PC O-16:0_18:2

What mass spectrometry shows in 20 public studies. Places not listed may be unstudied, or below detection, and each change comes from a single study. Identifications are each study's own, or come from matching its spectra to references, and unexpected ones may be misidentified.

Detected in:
- blood plasma (Homo sapiens) — 2 studies
- MIA PaCa-2 cells (Homo sapiens) — 2 studies
- liver (Mus musculus) — 2 studies
- tongue (Homo sapiens) — 1 study
- dedifferentiated liposarcoma cells (Homo sapiens) — 1 study
- subcutaneous adipose tissue (Homo sapiens) — 1 study
- visceral adipose tissue (Homo sapiens) — 1 study
- aortic valve (Homo sapiens) — 1 study
- PANC-1 cells (Homo sapiens) — 1 study
- dorsolateral prefrontal cortex (Homo sapiens) — 1 study
- embryonic fibroblasts (Mus musculus) — 1 study
- lung airways (Mus musculus) — 1 study
- blood plasma (Mus musculus) — 1 study
- bone marrow myeloid cells (Mus musculus) — 1 study
- liver tumor (Mus musculus) — 1 study
- CD8+ T cells (Mus musculus) — 1 study
- brain (Mus musculus) — 1 study
- cultured cells (Mycoplasma mycoides) — 1 study
- blood plasma (Rattus norvegicus) — 1 study

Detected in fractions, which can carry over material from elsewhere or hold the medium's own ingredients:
- heart, mitochondria (Mus musculus) — 1 study

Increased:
- calcific vs mildly diseased section, in bicuspid aortic valve tissue from male patients with fibro-calcific aortic valve disease: 2.2x (n=4)
- house dust mite sensitization vs saline, filtered air, in microdissected lung airways of adult female BALB/c mice: 2.9x (n=8)
- house dust mite sensitization vs saline, filtered air, in microdissected lung airways of adult male BALB/c mice: 2.8x (n=8)

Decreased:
- phosphoethanolamine (1 day) vs control medium, in activated OT-I CD8+ T cells from mice expanded in culture: 2.9x (n=5)
- phosphoethanolamine (3 days) vs control medium, in activated OT-I CD8+ T cells from mice expanded in culture: 5.4x (n=5)
- phosphoethanolamine (5 days) vs control medium, in activated OT-I CD8+ T cells from mice expanded in culture: 5.8x (n=5)

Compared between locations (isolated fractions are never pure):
- galea vs brain, day 3 post-infection, in Mus musculus tissue homogenate supernatant: 17x higher (n=5)